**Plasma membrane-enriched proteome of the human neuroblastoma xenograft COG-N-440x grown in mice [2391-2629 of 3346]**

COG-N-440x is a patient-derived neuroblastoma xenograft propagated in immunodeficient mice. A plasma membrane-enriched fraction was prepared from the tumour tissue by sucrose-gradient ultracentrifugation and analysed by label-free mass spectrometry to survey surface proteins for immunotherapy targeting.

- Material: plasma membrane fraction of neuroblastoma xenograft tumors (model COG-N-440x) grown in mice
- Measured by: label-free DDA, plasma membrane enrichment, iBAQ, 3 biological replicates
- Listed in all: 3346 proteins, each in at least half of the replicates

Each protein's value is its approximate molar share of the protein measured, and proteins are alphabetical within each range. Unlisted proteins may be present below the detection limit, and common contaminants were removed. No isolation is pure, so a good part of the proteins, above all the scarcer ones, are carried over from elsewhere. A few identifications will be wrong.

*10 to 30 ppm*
- ABI1 (Abl interactor 1) [Q8IZP0] | annotated in: cytoplasm and nucleus
- ACVR2B (Activin receptor type-2B) [Q13705] | annotated in: cell membrane
- AFG3L2 (Mitochondrial inner membrane m-AAA protease component AFG3L2) [Q9Y4W6] | annotated in: mitochondrion
- ARFIP1 (Arfaptin-1) [P53367] | annotated in: Golgi
- BMPR2 (Bone morphogenetic protein receptor type-2) [Q13873] | annotated in: cell membrane
- BNIP1 (Vesicle transport protein SEC20) [Q12981] | annotated in: endoplasmic reticulum and mitochondrion
- CHEK1 (Serine/threonine-protein kinase Chk1) [O14757] | annotated in: nucleus and chromosome
- CLPB (Mitochondrial disaggregase) [Q9H078] | annotated in: mitochondrion
- CLSTN2 (Calsyntenin-2) [Q9H4D0] | annotated in: postsynaptic cell membrane and endoplasmic reticulum
- CTCF (Transcriptional repressor CTCF) [P49711] | annotated in: nucleus and nucleoplasm
- CYB5R1 (NADH-cytochrome b5 reductase 1) [Q9UHQ9] | annotated in: membrane
- DHRS13 (Dehydrogenase/reductase SDR family member 13) [Q6UX07] | annotated in: secreted
- DHRS7B (Dehydrogenase/reductase SDR family member 7B) [Q6IAN0] | annotated in: endoplasmic reticulum
- DPAGT1 (UDP-N-acetylglucosamine--dolichyl-phosphate N-acetylglucosaminephosphotransferase) [Q9H3H5] | annotated in: endoplasmic reticulum
- EXOC7 (Exocyst complex component 7) [Q9UPT5] | annotated in: cytoplasm and cytosol
- F2R (Proteinase-activated receptor 1) [P25116] | annotated in: cell membrane
- GNPAT (Dihydroxyacetone phosphate acyltransferase) [O15228] | annotated in: peroxisome
- GORASP2 (Golgi reassembly-stacking protein 2) [Q9H8Y8] | annotated in: Golgi and endoplasmic reticulum
- GSTM3 (Glutathione S-transferase Mu 3) [P21266] | annotated in: cytoplasm
- HEXB (Beta-hexosaminidase subunit beta) [P07686] | annotated in: lysosome and cytoplasmic vesicle
- JAK1 (Tyrosine-protein kinase JAK1) [P23458] | annotated in: endomembrane system
- LRATD2 (Protein LRATD2) [Q96KN1]
- LRRC15 (Leucine-rich repeat-containing protein 15) [Q8TF66] | annotated in: cell membrane
- MACROH2A2 (Core histone macro-H2A.2) [Q9P0M6] | annotated in: nucleus and chromosome
- MRPL28 (Large ribosomal subunit protein bL28m) [Q13084] | annotated in: mitochondrion
- MRPL49 (Large ribosomal subunit protein mL49) [Q13405] | annotated in: mitochondrion
- MRPS30 (Large ribosomal subunit protein mL65) [Q9NP92] | annotated in: mitochondrion
- PCDHB8 (Protocadherin beta-8) [Q9UN66] | annotated in: cell membrane
- POLR1C (DNA-directed RNA polymerases I and III subunit RPAC1) [O15160] | annotated in: nucleus and nucleolus
- PRRC1 (Protein PRRC1) [Q96M27] | annotated in: Golgi and cytoplasm
- PTGES2 (Prostaglandin E synthase 2) [Q9H7Z7] | annotated in: Golgi and cytoplasm
- RFC3 (Replication factor C subunit 3) [P40938] | annotated in: nucleus
- RFTN1 (Raftlin) [Q14699] | annotated in: cell membrane and cytoplasm
- RNF150 (RING finger protein 150) [Q9ULK6] | annotated in: membrane
- SCAP (Sterol regulatory element-binding protein cleavage-activating protein) [Q12770] | annotated in: endoplasmic reticulum and Golgi
- SF3B4 (Splicing factor 3B subunit 4) [Q15427] | annotated in: nucleus
- SLC6A15 (Sodium-dependent neutral amino acid transporter B(0)AT2) [Q9H2J7] | annotated in: membrane
- SPPL2B (Signal peptide peptidase-like 2B) [Q8TCT7] | annotated in: cell membrane and Golgi
- SPRYD7 (SPRY domain-containing protein 7) [Q5W111]
- TBL1XR1 (F-box-like/WD repeat-containing protein TBL1XR1) [Q9BZK7] | annotated in: nucleus
- TDRKH (Tudor and KH domain-containing protein) [Q9Y2W6] | annotated in: cytoplasm and mitochondrion
- TOR2A (Torsin-2A) [Q5JU69] | annotated in: endoplasmic reticulum
- UNC93B1 (Protein unc-93 homolog B1) [Q9H1C4] | annotated in: endoplasmic reticulum and endosome
- USE1 (Vesicle transport protein USE1) [Q9NZ43] | annotated in: endoplasmic reticulum
- ZDHHC17 (Palmitoyltransferase ZDHHC17) [Q8IUH5] | annotated in: Golgi and cytoplasmic vesicle membrane

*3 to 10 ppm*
- ABCD3 (ATP-binding cassette sub-family D member 3) [P28288] | annotated in: peroxisome
- ABHD14A (Protein ABHD14A) [Q9BUJ0] | annotated in: cytoplasm and membrane
- ACAA1 (3-ketoacyl-CoA thiolase, peroxisomal) [P09110] | annotated in: peroxisome
- ACACA (Acetyl-CoA carboxylase 1) [Q13085] | annotated in: cytoplasm and cytosol
- ACE (Angiotensin-converting enzyme) [P12821] | annotated in: cell membrane and cytoplasm
- ADAM17 (Disintegrin and metalloproteinase domain-containing protein 17) [P78536] | annotated in: cell membrane
- ADGRB3 (Adhesion G protein-coupled receptor B3) [O60242] | annotated in: cell membrane
- AGPAT5 (1-acyl-sn-glycerol-3-phosphate acyltransferase epsilon) [Q9NUQ2] | annotated in: endoplasmic reticulum and nucleus
- ALG11 (GDP-Man:Man(3)GlcNAc(2)-PP-Dol alpha-1,2-mannosyltransferase) [Q2TAA5] | annotated in: endoplasmic reticulum
- ALG9 (Alpha-1,2-mannosyltransferase ALG9) [Q9H6U8] | annotated in: endoplasmic reticulum
- ALK (ALK tyrosine kinase receptor) [Q9UM73] | annotated in: cell membrane
- ANK3 (Ankyrin-3) [Q12955] | annotated in: cytoplasm and cytoskeleton
- ANO10 (Anoctamin-10) [Q9NW15] | annotated in: cell membrane
- ANXA3 (Annexin A3) [P12429]
- AP3D1 (AP-3 complex subunit delta-1) [O14617] | annotated in: cytoplasm and Golgi
- ASAH1 (Acid ceramidase) [Q13510] | annotated in: lysosome and secreted
- ASPHD1 (Aspartate beta-hydroxylase domain-containing protein 1) [Q5U4P2] | annotated in: membrane
- ATG9A (Autophagy-related protein 9A) [Q7Z3C6] | annotated in: preautophagosomal structure membrane and cytoplasmic vesicle
- ATP11B (Phospholipid-transporting ATPase IF) [Q9Y2G3] | annotated in: recycling endosome membrane and early endosome
- ATP2B4 (Plasma membrane calcium-transporting ATPase 4) [P23634] | annotated in: cell membrane and cell projection
- ATXN7L3B (Ataxin-7-like protein 3B) [Q96GX2] | annotated in: cytoplasm
- BCAP29 (B-cell receptor-associated protein 29) [Q9UHQ4] | annotated in: endoplasmic reticulum
- BCAR1 (Breast cancer anti-estrogen resistance protein 1) [P56945] | annotated in: cell junction and focal adhesion
- BOP1 (Ribosome biogenesis protein BOP1) [Q14137] | annotated in: nucleus and nucleolus
- BRIX1 (Ribosome biogenesis protein BRX1 homolog) [Q8TDN6] | annotated in: nucleus and nucleolus
- C2CD2 (C2 domain-containing protein 2) [Q9Y426] | annotated in: membrane
- CCDC6 (Coiled-coil domain-containing protein 6) [Q16204] | annotated in: cytoplasm and cytoskeleton
- CEP170 (Centrosomal protein of 170 kDa) [Q5SW79] | annotated in: cytoplasm and cytoskeleton
- CERS6 (Ceramide synthase 6) [Q6ZMG9] | annotated in: endoplasmic reticulum
- CHML (Rab proteins geranylgeranyltransferase component A 2) [P26374] | annotated in: cytoplasm and cytosol
- CHMP2B (Charged multivesicular body protein 2b) [Q9UQN3] | annotated in: cytoplasm and cytosol
- CLASP1 (CLIP-associating protein 1) [Q7Z460] | annotated in: cytoplasm and cytoskeleton
- CLCN6 (H(+)/Cl(-) exchange transporter 6) [P51797] | annotated in: late endosome membrane
- COL14A1 (Collagen alpha-1(XIV) chain) [Q05707] | annotated in: secreted and extracellular space
- COMMD1 (COMM domain-containing protein 1) [Q8N668] | annotated in: nucleus and cytoplasm
- COMTD1 (Catechol O-methyltransferase domain-containing protein 1) [Q86VU5] | annotated in: membrane
- CRLF3 (Cytokine receptor-like factor 3) [Q8IUI8] | annotated in: cytoplasm
- CRYZ (Quinone oxidoreductase) [Q08257] | annotated in: cytoplasm
- CSK (Tyrosine-protein kinase CSK) [P41240] | annotated in: cytoplasm and cell membrane
- CSRP2 (Cysteine and glycine-rich protein 2) [Q16527] | annotated in: nucleus
- DAGLB (Diacylglycerol lipase-beta) [Q8NCG7] | annotated in: cell membrane
- DDX42 (ATP-dependent RNA helicase DDX42) [Q86XP3] | annotated in: cytoplasm and nucleus
- DKC1 (H/ACA ribonucleoprotein complex subunit DKC1) [O60832] | annotated in: nucleus and nucleolus
- DNAAF5 (Dynein axonemal assembly factor 5) [Q86Y56] | annotated in: cytoplasm and dynein axonemal particle
- DPP3 (Dipeptidyl peptidase 3) [Q9NY33] | annotated in: cytoplasm and cytosol
- DST (Dystonin) [Q03001] | annotated in: cytoplasm and cytoskeleton
- DTNA (Dystrobrevin alpha) [Q9Y4J8] | annotated in: cytoplasm and synapse
- DTYMK (Thymidylate kinase) [P23919]
- EBNA1BP2 (Probable rRNA-processing protein EBP2) [Q99848] | annotated in: nucleus and nucleolus
- EPM2AIP1 (EPM2A-interacting protein 1) [Q7L775] | annotated in: endoplasmic reticulum
- ETNK1 (Ethanolamine kinase 1) [Q9HBU6] | annotated in: cytoplasm
- EXOC4 (Exocyst complex component 4) [Q96A65] | annotated in: midbody and midbody ring
- EXOSC6 (Exosome complex component MTR3) [Q5RKV6] | annotated in: cytoplasm and nucleus
- FADD (FAS-associated death domain protein) [Q13158] | annotated in: cytoplasm
- FAM107B (Protein FAM107B) [Q9H098]
- FBXL20 (F-box/LRR-repeat protein 20) [Q96IG2] | annotated in: cytoplasm
- FLAD1 (FAD synthase) [Q8NFF5] | annotated in: mitochondrion and cytoplasm
- FRMD3 (FERM domain-containing protein 3) [A2A2Y4] | annotated in: membrane
- G3BP2 (Ras GTPase-activating protein-binding protein 2) [Q9UN86] | annotated in: cytoplasm and stress granule
- G6PD (Glucose-6-phosphate 1-dehydrogenase) [P11413] | annotated in: cytoplasm and cytosol
- GCFC2 (Intron Large complex component GCFC2) [P16383] | annotated in: nucleus and nucleoplasm
- GEMIN5 (Gem-associated protein 5) [Q8TEQ6] | annotated in: nucleus and nucleoplasm
- GGA1 (ADP-ribosylation factor-binding protein GGA1) [Q9UJY5] | annotated in: Golgi and endosome membrane
- GOPC (Golgi-associated PDZ and coiled-coil motif-containing protein) [Q9HD26] | annotated in: cytoplasm and Golgi
- GPD2 (Glycerol-3-phosphate dehydrogenase, mitochondrial) [P43304] | annotated in: mitochondrion
- GPM6A (Neuronal membrane glycoprotein M6-a) [P51674] | annotated in: cell membrane and cell projection
- GPN3 (GPN-loop GTPase 3) [Q9UHW5]
- GPSM1 (G-protein-signaling modulator 1) [Q86YR5] | annotated in: cytoplasm and cytosol
- GSN (Gelsolin) [P06396] | annotated in: cytoplasm and cytoskeleton
- GTPBP4 (GTP-binding protein 4) [Q9BZE4] | annotated in: nucleus and nucleolus
- HDGFL2 (Hepatoma-derived growth factor-related protein 2) [Q7Z4V5] | annotated in: nucleus and cytoplasm
- HGSNAT (Heparan-alpha-glucosaminide N-acetyltransferase) [Q68CP4] | annotated in: lysosome
- HLA-DRA/HLA-DQA2 (HLA class II histocompatibility antigen, DR alpha chain) [P01903] | annotated in: cell membrane and endoplasmic reticulum
- HMG20A (High mobility group protein 20A) [Q9NP66] | annotated in: nucleus
- HSPA14 (Heat shock 70 kDa protein 14) [Q0VDF9] | annotated in: cytoplasm and cytosol
- HSPA1L (Heat shock 70 kDa protein 1-like) [P34931]
- HSPBP1 (Hsp70-binding protein 1) [Q9NZL4]
- HTRA2 (Serine protease HTRA2, mitochondrial) [O43464] | annotated in: mitochondrion and endoplasmic reticulum
- IDH3A (Isocitrate dehydrogenase [NAD] subunit alpha, mitochondrial) [P50213] | annotated in: mitochondrion
- IFNGR1 (Interferon gamma receptor 1) [P15260] | annotated in: cell membrane
- INTS2 (Integrator complex subunit 2) [Q9H0H0] | annotated in: nucleus and cytoplasm
- IPO11 (Importin-11) [Q9UI26] | annotated in: cytoplasm and nucleus
- IRF2BP2 (Interferon regulatory factor 2-binding protein 2) [Q7Z5L9] | annotated in: cytoplasm and nucleus
- ITGA9 (Integrin alpha-9) [Q13797] | annotated in: membrane
- ITGB3 (Integrin beta-3) [P05106] | annotated in: cell membrane and cell projection
- KCTD5 (BTB/POZ domain-containing protein KCTD5) [Q9NXV2] | annotated in: cytoplasm and cytosol
- KIAA2013 (Uncharacterized protein KIAA2013) [Q8IYS2] | annotated in: membrane
- KIF1A (Kinesin-like protein KIF1A) [Q12756] | annotated in: cytoplasm and cytoskeleton
- KIFBP (KIF-binding protein) [Q96EK5] | annotated in: cytoplasm and cytoskeleton
- KPNA1 (Importin subunit alpha-5) [P52294] | annotated in: cytoplasm and nucleus
- LAMP2 (Lysosome-associated membrane glycoprotein 2) [P13473] | annotated in: lysosome and endosome membrane
- LARP1 (La-related protein 1) [Q6PKG0] | annotated in: cytoplasm and cytoplasmic granule
- LAYN (Layilin) [Q6UX15] | annotated in: membrane
- LDLR (Low-density lipoprotein receptor) [P01130] | annotated in: cell membrane and membrane
- LMF2 (Lipase maturation factor 2) [Q9BU23] | annotated in: endoplasmic reticulum
- LPL (Lipoprotein lipase) [P06858] | annotated in: cell membrane and secreted
- LRRC47 (Leucine-rich repeat-containing protein 47) [Q8N1G4]
- LRRC8B (Volume-regulated anion channel subunit LRRC8B) [Q6P9F7] | annotated in: cell membrane and endoplasmic reticulum
- MAP7D1 (MAP7 domain-containing protein 1) [Q3KQU3] | annotated in: cytoplasm and cytoskeleton
- MAPK8 (Mitogen-activated protein kinase 8) [P45983] | annotated in: cytoplasm and nucleus
- MBD3 (Methyl-CpG-binding domain protein 3) [O95983] | annotated in: nucleus and chromosome
- MELTF (Melanotransferrin) [P08582] | annotated in: cell membrane
- METAP2 (Methionine aminopeptidase 2) [P50579] | annotated in: cytoplasm
- MMP2 (72 kDa type IV collagenase) [P08253] | annotated in: secreted and extracellular space
- MRPL16 (Large ribosomal subunit protein uL16m) [Q9NX20] | annotated in: mitochondrion
- MRPL37 (Large ribosomal subunit protein mL37) [Q9BZE1] | annotated in: mitochondrion
- MRPL39 (Large ribosomal subunit protein mL39) [Q9NYK5] | annotated in: mitochondrion
- MYEF2 (Myelin expression factor 2) [Q9P2K5] | annotated in: nucleus
- NDUFAF4 (NADH dehydrogenase [ubiquinone] 1 alpha subcomplex assembly factor 4) [Q9P032] | annotated in: mitochondrion and membrane
- NELFA (Negative elongation factor A) [Q9H3P2] | annotated in: nucleus
- NETO2 (Neuropilin and tolloid-like protein 2) [Q8NC67] | annotated in: membrane
- NGDN (Neuroguidin) [Q8NEJ9] | annotated in: nucleus and nucleolus
- NHLRC2 (NHL repeat-containing protein 2) [Q8NBF2] | annotated in: cytoplasm and cytosol
- NIPSNAP2 (Protein NipSnap homolog 2) [O75323] | annotated in: mitochondrion
- NLGN2 (Neuroligin-2) [Q8NFZ4] | annotated in: cell membrane and postsynaptic cell membrane
- NSUN2 (RNA cytosine C(5)-methyltransferase NSUN2) [Q08J23] | annotated in: nucleus and nucleolus
- NUDCD1 (NudC domain-containing protein 1) [Q96RS6] | annotated in: cytoplasm and nucleus
- NUP58 (Nucleoporin p58/p45) [Q9BVL2] | annotated in: nucleus and nuclear pore complex
- NUP85 (Nuclear pore complex protein Nup85) [Q9BW27] | annotated in: nucleus and nuclear pore complex
- OGA (Protein O-GlcNAcase) [O60502] | annotated in: nucleus and cytoplasm
- OSBPL9 (Oxysterol-binding protein-related protein 9) [Q96SU4] | annotated in: late endosome membrane and Golgi
- OSGEP (tRNA N6-adenosine threonylcarbamoyltransferase) [Q9NPF4] | annotated in: cytoplasm and nucleus
- P4HTM (Transmembrane prolyl 4-hydroxylase) [Q9NXG6] | annotated in: endoplasmic reticulum
- PAG1 (Phosphoprotein associated with glycosphingolipid-enriched microdomains 1) [Q9NWQ8] | annotated in: cell membrane
- PCDHGC3 (Protocadherin gamma-C3) [Q9UN70] | annotated in: cell membrane
- PCM1 (Pericentriolar material 1 protein) [Q15154] | annotated in: cytoplasm and cytoskeleton
- PDE12 (2',5'-phosphodiesterase 12) [Q6L8Q7] | annotated in: mitochondrion
- PDE2A (cGMP-dependent 3',5'-cyclic phosphodiesterase) [O00408] | annotated in: cell membrane and mitochondrion
- PDGFRB (Platelet-derived growth factor receptor beta) [P09619] | annotated in: cell membrane and cytoplasmic vesicle
- PELP1 (Proline-, glutamic acid- and leucine-rich protein 1) [Q8IZL8] | annotated in: nucleus and nucleolus
- PLCG1 (1-phosphatidylinositol 4,5-bisphosphate phosphodiesterase gamma-1) [P19174] | annotated in: cell projection and lamellipodium
- PM20D2 (Xaa-Arg dipeptidase) [Q8IYS1]
- POLA2 (DNA polymerase alpha subunit B) [Q14181] | annotated in: nucleus
- POLD2 (DNA polymerase delta subunit 2) [P49005] | annotated in: nucleus
- PPA2 (Inorganic pyrophosphatase 2, mitochondrial) [Q9H2U2] | annotated in: mitochondrion
- PPP1R12A (Protein phosphatase 1 regulatory subunit 12A) [O14974] | annotated in: cytoplasm and cytoskeleton
- PPP1R8 (Nuclear inhibitor of protein phosphatase 1) [Q12972] | annotated in: nucleus and cytoplasm
- PPP2R5D (Serine/threonine-protein phosphatase 2A 56 kDa regulatory subunit delta isoform) [Q14738] | annotated in: cytoplasm and nucleus
- PPP6R3 (Serine/threonine-protein phosphatase 6 regulatory subunit 3) [Q5H9R7] | annotated in: cytoplasm and nucleus
- PRIM1 (DNA primase small subunit) [P49642]
- PRPF31 (U4/U6 small nuclear ribonucleoprotein Prp31) [Q8WWY3] | annotated in: nucleus and cajal body
- PRUNE1 (Exopolyphosphatase PRUNE1) [Q86TP1] | annotated in: cytoplasm and nucleus
- RAB30 (Ras-related protein Rab-30) [Q15771] | annotated in: membrane and Golgi
- RANBP6 (Ran-binding protein 6) [O60518] | annotated in: cytoplasm and nucleus
- RBM25 (RNA-binding protein 25) [P49756] | annotated in: nucleus and cytoplasm
- RMND1 (Required for meiotic nuclear division protein 1 homolog) [Q9NWS8] | annotated in: mitochondrion
- RPE (Ribulose-phosphate 3-epimerase) [Q96AT9]
- RRAGC (Ras-related GTP-binding protein C) [Q9HB90] | annotated in: cytoplasm and nucleus
- RRP1B (Ribosomal RNA processing protein 1 homolog B) [Q14684] | annotated in: nucleus and nucleolus
- SARNP (SAP domain-containing ribonucleoprotein) [P82979] | annotated in: nucleus
- SCN7A (Sodium channel protein type 7 subunit alpha) [Q01118] | annotated in: cell membrane
- SDHC (Succinate dehydrogenase cytochrome b560 subunit, mitochondrial) [Q99643] | annotated in: mitochondrion
- SEC22A (Vesicle-trafficking protein SEC22a) [Q96IW7] | annotated in: endoplasmic reticulum
- SEH1L (Nucleoporin SEH1) [Q96EE3] | annotated in: chromosome and centromere
- SELENOS (Selenoprotein S) [Q9BQE4] | annotated in: endoplasmic reticulum and cytoplasm
- SEMA4D (Semaphorin-4D) [Q92854] | annotated in: cell membrane
- SF3B2 (Splicing factor 3B subunit 2) [Q13435] | annotated in: nucleus
- SLC19A2 (Thiamine transporter 1) [O60779] | annotated in: cell membrane
- SLC23A2 (Solute carrier family 23 member 2) [Q9UGH3] | annotated in: cell membrane
- SLC29A4 (Equilibrative nucleoside transporter 4) [Q7RTT9] | annotated in: cell membrane and apical cell membrane
- SLC30A3 (Probable proton-coupled zinc antiporter SLC30A3) [Q99726] | annotated in: cytoplasmic vesicle and secretory vesicle
- SLC30A6 (Zinc transporter 6) [Q6NXT4] | annotated in: Golgi
- SLC36A4 (Neutral amino acid uniporter 4) [Q6YBV0] | annotated in: lysosome
- SLC37A3 (Sugar phosphate exchanger 3) [Q8NCC5] | annotated in: endoplasmic reticulum and lysosome
- SLC39A11 (Zinc transporter ZIP11) [Q8N1S5] | annotated in: cell membrane and nucleus
- SMARCC2 (SWI/SNF complex subunit SMARCC2) [Q8TAQ2] | annotated in: nucleus
- SMARCD1 (SWI/SNF-related matrix-associated actin-dependent regulator of chromatin subfamily D member 1) [Q96GM5] | annotated in: nucleus
- SMPD4 (Sphingomyelin phosphodiesterase 4) [Q9NXE4] | annotated in: endoplasmic reticulum and Golgi
- SNX18 (Sorting nexin-18) [Q96RF0] | annotated in: endomembrane system and endosome membrane
- SNX27 (Sorting nexin-27) [Q96L92] | annotated in: early endosome membrane and cytoplasm
- SNX4 (Sorting nexin-4) [O95219] | annotated in: early endosome membrane
- SQSTM1 (Sequestosome-1) [Q13501] | annotated in: cytoplasmic vesicle and autophagosome
- SRI (Sorcin) [P30626] | annotated in: cytoplasm and sarcoplasmic reticulum membrane
- STAT3 (Signal transducer and activator of transcription 3) [P40763] | annotated in: cytoplasm and nucleus
- STRA6 (Receptor for retinol uptake STRA6) [Q9BX79] | annotated in: cell membrane
- STX18 (Syntaxin-18) [Q9P2W9] | annotated in: endoplasmic reticulum and Golgi
- STXBP5L (Syntaxin-binding protein 5-like) [Q9Y2K9] | annotated in: cytoplasm and cell membrane
- SURF1 (Surfeit locus protein 1) [Q15526] | annotated in: mitochondrion
- TBX2 (T-box transcription factor TBX2) [Q13207] | annotated in: nucleus
- THSD7A (Thrombospondin type-1 domain-containing protein 7A) [Q9UPZ6] | annotated in: cell membrane and cell projection
- TLN2 (Talin-2) [Q9Y4G6] | annotated in: cytoplasm and cell junction
- TNPO2 (Transportin-2) [O14787] | annotated in: cytoplasm and nucleus
- TRIM25 (E3 ubiquitin/ISG15 ligase TRIM25) [Q14258] | annotated in: cytoplasm and stress granule
- TSNAX (Translin-associated protein X) [Q99598] | annotated in: cytoplasm and perinuclear region
- TSPAN7 (Tetraspanin-7) [P41732] | annotated in: membrane
- TTC7B (Tetratricopeptide repeat protein 7B) [Q86TV6] | annotated in: cytoplasm and cytosol
- TXLNA (Alpha-taxilin) [P40222]
- UBAP2L (Ubiquitin-associated protein 2-like) [Q14157] | annotated in: nucleus and chromosome
- USP22 (Ubiquitin carboxyl-terminal hydrolase 22) [Q9UPT9] | annotated in: nucleus and cytoplasm
- USP9X (Ubiquitin carboxyl-terminal hydrolase 9X) [Q93008] | annotated in: cytoplasm and cytosol
- XPNPEP3 (Xaa-Pro aminopeptidase 3) [Q9NQH7] | annotated in: mitochondrion and cytoplasm
- YES1 (Tyrosine-protein kinase Yes) [P07947] | annotated in: cell membrane and cytoplasm
- ZC3HAV1L (Zinc finger CCCH-type antiviral protein 1-like) [Q96H79]
- ZDHHC18 (Palmitoyltransferase ZDHHC18) [Q9NUE0] | annotated in: Golgi